**CSN2 Beta-casein in Sus scrofa**

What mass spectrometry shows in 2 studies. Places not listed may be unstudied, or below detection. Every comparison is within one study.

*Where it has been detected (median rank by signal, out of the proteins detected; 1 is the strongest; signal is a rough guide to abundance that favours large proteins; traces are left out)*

breast: rank 520 of 2200 (1 study)

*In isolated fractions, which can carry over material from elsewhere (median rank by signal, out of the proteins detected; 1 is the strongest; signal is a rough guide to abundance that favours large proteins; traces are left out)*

milk, extracellular vesicles: rank 6 of 280 (1 study)
breast, decellularized extracellular matrix: rank 260 of 1300 (1 study)